## Uncharacterized protein (FAM129A), Gallus gallus

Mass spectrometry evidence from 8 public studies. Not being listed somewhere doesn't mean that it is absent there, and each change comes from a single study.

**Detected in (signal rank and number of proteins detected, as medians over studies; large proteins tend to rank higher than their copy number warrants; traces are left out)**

* bursa of Fabricius (Gallus gallus with Reticuloendotheliosis virus) [rank 240 of 5600 (1 study)]
* liver [rank 360 of 1200 (1 study)]
* DT40 cells [rank 1300 of 5100 (2 studies)]
* brain [rank 2700 of 6300 (1 study)]
* midbrain [rank 3200 of 5800 (1 study)]

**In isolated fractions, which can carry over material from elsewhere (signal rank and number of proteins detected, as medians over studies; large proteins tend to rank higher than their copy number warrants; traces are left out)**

* pectoralis major muscle, sarcoplasmic reticulum [rank 190 of 1700 (1 study)]

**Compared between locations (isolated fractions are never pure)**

* migrasomes (collagen) vs cell body — Gallus gallus embryo cells — 2.5-fold higher (n=3)